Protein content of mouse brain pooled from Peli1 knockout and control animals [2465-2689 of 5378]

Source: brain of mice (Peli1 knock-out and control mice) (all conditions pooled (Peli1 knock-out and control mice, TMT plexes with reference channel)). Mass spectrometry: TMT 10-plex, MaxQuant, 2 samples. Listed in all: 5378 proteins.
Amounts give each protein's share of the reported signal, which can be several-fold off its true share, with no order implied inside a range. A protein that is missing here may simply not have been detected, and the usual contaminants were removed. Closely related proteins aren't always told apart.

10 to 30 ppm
* ATP-binding cassette sub-family F member 1 (Abcf1)
* Putative protein-lysine deacylase ABHD14B (Abhd14b)
* Peroxisomal acyl-coenzyme A oxidase 1 (Acox1)
* Malonate--CoA ligase ACSF3, mitochondrial (Acsf3)
* Acetyl-coenzyme A synthetase, cytoplasmic (Acss2)
* Actin-like protein 6B (Actl6b)
* AarF domain-containing protein kinase 1 (Adck1)
* Proteasomal ubiquitin receptor ADRM1 (Adrm1)
* Apoptosis-inducing factor 3 (Aifm3)
* A-kinase anchor protein 12 (Akap12)
* MICOS complex subunit Mic27 (Apool)
* Adenine phosphoribosyltransferase (Aprt)
* Brefeldin A-inhibited guanine nucleotide-exchange protein 2 (Arfgef2)
* Rho GTPase-activating protein 39 (Arhgap39)
* Rho guanine nucleotide exchange factor 12 (Arhgef12)
* ADP-ribosylation factor-like protein 15 (Arl15)
* ADP-ribosylation factor-like protein 6-interacting protein 1 (Arl6ip1)
* cAMP-regulated phosphoprotein 19 (Arpp19)
* Atlastin-3 (Atl3)
* BRISC and BRCA1-A complex member 2 (Babam2)
* BCAS3 microtubule associated cell migration factor (Bcas3)
* Bcl-2-associated transcription factor 1 (Bclaf1)
* UPF0696 protein C11orf68 homolog (Bles03)
* bMERB domain-containing protein 1 (Bmerb1)
* BolA-like protein 2 (Bola2)
* Bisphosphoglycerate mutase (Bpgm)
* Mitotic checkpoint protein BUB3 (Bub3)
* Calmodulin-regulated spectrin-associated protein 2 (Camsap2)
* Calmodulin-regulated spectrin-associated protein 3 (Camsap3)
* Capping protein, Arp2/3 and myosin-I linker protein 2 (Carmil2)
* Chromobox protein homolog 5 (Cbx5)
* Coiled-coil and C2 domain-containing protein 1A (Cc2d1a)
* PAT complex subunit CCDC47 (Ccdc47)
* Cdc42 effector protein 4 (Cdc42ep4)
* Cadherin-10 (Cdh10)
* Cell death-inducing p53-target protein 1 (Cdip1)
* CUGBP Elav-like family member 4 (Celf4)
* Choline kinase alpha (Chka)
* Protein CLEC16A (Clec16a)
* Mitochondrial disaggregase (Clpb)
* Protein canopy homolog 3 (Cnpy3)
* Contactin-4 (Cntn4)
* Cytochrome c oxidase assembly factor 7 (Coa7)
* Catechol O-methyltransferase domain-containing protein 1 (Comtd1)
* Coatomer subunit zeta-1 (Copz1)
* Carnitine O-palmitoyltransferase 2, mitochondrial (Cpt2)
* Tyrosine-protein kinase CSK (Csk)
* Diacylglycerol lipase-alpha (Dagla)
* Triacylglycerol hydrolase DDHD2 (Ddhd2)
* ATP-dependent RNA helicase DDX42 (Ddx42)
* Diacylglycerol kinase epsilon (Dgke)
* Diacylglycerol kinase gamma (Dgkg)
* Dehydrogenase/reductase SDR family member 7 (Dhrs7)
* Dehydrogenase/reductase SDR family member 7B (Dhrs7b)
* DnaJ homolog subfamily C member 8 (Dnajc8)
* Dedicator of cytokinesis protein 10 (Dock10)
* Dedicator of cytokinesis protein 9 (Dock9)
* Nondiscriminating glutamyl-tRNA synthetase EARS2, mitochondrial (Ears2)
* Delta(3,5)-Delta(2,4)-dienoyl-CoA isomerase, mitochondrial (Ech1)
* Enoyl-CoA delta isomerase 2 (Eci2)
* Eukaryotic translation initiation factor 1b (Eif1b)
* Eukaryotic translation initiation factor 5B (Eif5b)
* Elongator complex protein 3 (Elp3)
* ER membrane protein complex subunit 2 (Emc2)
* Echinoderm microtubule-associated protein-like 2 (Eml2)
* Epidermal growth factor receptor substrate 15 (Eps15)
* Extended synaptotagmin-1 (Esyt1)
* Persulfide dioxygenase ETHE1, mitochondrial (Ethe1)
* Protein FAM81A (Fam81a)
* Protein FAM98B (Fam98b)
* Protein flightless-1 homolog (Flii)
* Ras GTPase-activating protein-binding protein 1 (G3bp1)
* Gamma-aminobutyric acid receptor-associated protein-like 1 (Gabarapl1)
* UDP-glucose 4-epimerase (Gale)
* Gamma-glutamylcyclotransferase (Ggct)
* Glypican-4 (Gpc4)
* Glutamate receptor 4 (Gria4)
* Metabotropic glutamate receptor 1 (Grm1)
* General transcription factor II-I (Gtf2i)
* GTP-binding protein 1 (Gtpbp1)
* Holocytochrome c-type synthase (Hccs)
* Potassium/sodium hyperpolarization-activated cyclic nucleotide-gated channel 2 (Hcn2)
* Heterogeneous nuclear ribonucleoprotein U-like protein 1 (Hnrnpul1)
* Hydroxysteroid dehydrogenase-like protein 2 (Hsdl2)
* Heat shock 70 kDa protein 12B (Hspa12b)
* Isopentenyl-diphosphate Delta-isomerase 1 (Idi1)
* Immunoglobulin-binding protein 1 (Igbp1)
* IQ motif and SEC7 domain-containing protein 3 (Iqsec3)
* Isochorismatase domain-containing protein 1 (Isoc1)
* Integrin beta-1 (Itgb1)
* Potassium voltage-gated channel subfamily A member 4 (Kcna4)
* Voltage-gated potassium channel KCNC1 (Kcnc1)
* Kininogen-1 (Kng1)
* Phospholysine phosphohistidine inorganic pyrophosphate phosphatase (Lhpp)
* Leucyl-cystinyl aminopeptidase (Lnpep)
* Putative RNA-binding protein Luc7-like 2 (Luc7l2)
* Luc7-like protein 3 (Luc7l3)
* Acyl-protein thioesterase 1 (Lypla1)
* Alpha-mannosidase 2C1 (Man2c1)
* Mesencephalic astrocyte-derived neurotrophic factor (Manf)
* MARCKS-related protein (Marcksl1)
* Acyl-coenzyme A thioesterase MBLAC2 (Mblac2)
* Multiple C2 and transmembrane domain-containing protein 1 (Mctp1)
* Methionine aminopeptidase 2 (Metap2)
* Corrinoid adenosyltransferase MMAB (Mmab)
* Mannosyl-oligosaccharide glucosidase (Mogs)
* 55 kDa erythrocyte membrane protein (Mpp1)
* Myosin phosphatase Rho-interacting protein (Mprip)
* Large ribosomal subunit protein mL37 (Mrpl37)
* Small ribosomal subunit protein mS22 (Mrps22)
* Small ribosomal subunit protein mS34 (Mrps34)
* Myocardin-related transcription factor B (Mrtfb)
* NADH-ubiquinone oxidoreductase chain 2 (mt-Nd2)
* E3 ubiquitin-protein ligase MYCBP2 (Mycbp2)
* Nuclear distribution protein nudE-like 1 (Ndel1)
* Nidogen-1 (Nid1)
* Protein NipSnap homolog 3B (Nipsnap3b)
* Nucleoside diphosphate kinase 3 (Nme3)
* Nucleolar protein 56 (Nop56)
* RNA cytosine C(5)-methyltransferase NSUN2 (Nsun2)
* Netrin-G1 (Ntng1)
* Nuclear ubiquitous casein and cyclin-dependent kinase substrate 1 (Nucks1)
* U8 snoRNA-decapping enzyme (Nudt16)
* 5-oxoprolinase (Oplah)
* Alpha-1-acid glycoprotein 1 (Orm1)
* Oxysterol-binding protein-related protein 2 (Osbpl2)
* Oxidoreductase NAD-binding domain-containing protein 1 (Oxnad1)
* Ig gamma-2A chain C region secreted form (P01864)
* Mitochondrial import inner membrane translocase subunit TIM16 (Pam16)
* 4'-phosphopantetheine phosphatase (Pank4)
* Neuroendocrine convertase 2 (Pcsk2)
* 3',5'-cyclic-AMP phosphodiesterase 4D (Pde4d)
* Pyridoxal-dependent decarboxylase domain-containing protein 1 (Pdxdc1)
* Protein pelota homolog (Pelo)
* Phosphoribosylformylglycinamidine synthase (Pfas)
* Prefoldin subunit 6 (Pfdn6)
* GPI inositol-deacylase (Pgap1)
* PiggyBac transposable element-derived protein 5 (Pgbd5)
* Membrane-associated progesterone receptor component 2 (Pgrmc2)
* Phosphatidylinositol 3-kinase catalytic subunit type 3 (Pik3c3)
* DNA polymerase theta (Polq)
* Peptidyl-prolyl cis-trans isomerase-like 1 (Ppil1)
* Protein phosphatase 1 regulatory subunit 1A (Ppp1r1a)
* Serine/threonine-protein phosphatase 6 regulatory subunit 3 (Ppp6r3)
* Prickle-like protein 2 (Prickle2)
* 5'-AMP-activated protein kinase catalytic subunit alpha-1 (Prkaa1)
* Protein arginine N-methyltransferase 8 (Prmt8)
* Proline dehydrogenase 1, mitochondrial (Prodh)
* Protein prune homolog 2 (Prune2)
* PH and SEC7 domain-containing protein 1 (Psd)
* 26S proteasome non-ATPase regulatory subunit 9 (Psmd9)
* Small ribosomal subunit protein mS39 (Ptcd3)
* Tyrosine-protein phosphatase non-receptor type 9 (Ptpn9)
* Peptidyl-tRNA hydrolase 2, mitochondrial (Ptrh2)
* Purine-rich element-binding protein gamma (Purg)
* Ras-related protein Rab-8B (Rab8b)
* Rab GTPase-activating protein 1-like (Rabgap1l)
* RNA-binding protein Raly (Raly)
* RNA binding protein fox-1 homolog 3 (Rbfox3)
* RNA-binding protein 8A (Rbm8a)
* Retinol dehydrogenase 11 (Rdh11)
* Receptor expression-enhancing protein 2 (Reep2)
* Oligoribonuclease, mitochondrial (Rexo2)
* Riboflavin kinase (Rfk)
* Regulator of G-protein signaling 17 (Rgs17)
* Regulator of G-protein signaling 7-binding protein (Rgs7bp)
* Rho-related GTP-binding protein RhoF (Rhof)
* Ras suppressor protein 1 (Rsu1)
* Sacsin (Sacs)
* SAP domain-containing ribonucleoprotein (Sarnp)
* Spliceosome associated factor 3, U4/U6 recycling protein (Sart3)
* Lysosome membrane protein 2 (Scarb2)
* Translocation protein SEC62 (Sec62)
* Sestrin-3 (Sesn3)
* Splicing factor 3B subunit 6 (Sf3b6)
* Small glutamine-rich tetratricopeptide repeat-containing protein beta (Sgtb)
* Serine hydroxymethyltransferase, mitochondrial (Shmt2)
* Long-chain fatty acid transport protein 1 (Slc27a1)
* Proton myo-inositol cotransporter (Slc2a13)
* Sodium/calcium exchanger 3 (Slc8a3)
* SRA stem-loop-interacting RNA-binding protein, mitochondrial (Slirp)
* Small nuclear ribonucleoprotein E (Snrpe)
* Beta-2-syntrophin (Sntb2)
* NHP2-like protein 1 (Snu13)
* VPS10 domain-containing receptor SorCS2 (Sorcs2)
* Mitochondrial inner membrane m-AAA protease component paraplegin (Spg7)
* Serine/arginine repetitive matrix protein 2 (Srrm2)
* Serine/arginine-rich splicing factor 10 (Srsf10)
* Serine/arginine-rich splicing factor 5 (Srsf5)
* Syntaxin-binding protein 3 (Stxbp3)
* SURP and G-patch domain-containing protein 2 (Sugp2)
* Synaptotagmin-17 (Syt17)
* Synaptotagmin-3 (Syt3)
* Transforming acidic coiled-coil-containing protein 1 (Tacc1)
* Transmembrane anterior posterior transformation protein 1 (Tapt1)
* Tubulin-specific chaperone E (Tbce)
* Transcription elongation factor A protein 1 (Tcea1)
* 182 kDa tankyrase-1-binding protein (Tnks1bp1)
* DNA topoisomerase 1 (Top1)
* Trafficking protein particle complex subunit 2-like protein (Trappc2l)
* Trafficking protein particle complex subunit 5 (Trappc5)
* Trafficking protein particle complex subunit 6B (Trappc6b)
* Trafficking protein particle complex subunit 9 (Trappc9)
* TSC22 domain family protein 1 (Tsc22d1)
* Tetratricopeptide repeat protein 1 (Ttc1)
* Titin (Ttn)
* Thioredoxin domain-containing protein 5 (Txndc5)
* UDP-N-acetylhexosamine pyrophosphorylase-like protein 1 (Uap1l1)
* Ubiquitin-like protein 4A (Ubl4a)
* Ubiquitin recognition factor in ER-associated degradation protein 1 (Ufd1)
* Uroporphyrinogen decarboxylase (Urod)
* Ubiquitin carboxyl-terminal hydrolase 47 (Usp47)
* Vascular cell adhesion protein 1 (Vcam1)
* Vacuolar protein sorting-associated protein 28 homolog (Vps28)
* VPS35 endosomal protein-sorting factor-like (Vps35l)
* Vacuolar protein sorting-associated protein 41 homolog (Vps41)
* Vacuolar protein sorting-associated protein 4A (Vps4a)
* Vacuolar protein sorting-associated protein 8 homolog (Vps8)
* Vesicle transport through interaction with t-SNAREs homolog 1A (Vti1a)
* von Willebrand factor A domain-containing protein 5A (Vwa5a)
* WASH complex subunit 4 (Washc4)
* WD repeat and FYVE domain-containing protein 1 (Wdfy1)
* WD repeat-containing protein 13 (Wdr13)
* Serine/threonine-protein kinase WNK1 (Wnk1)
* Exportin-5 (Xpo5)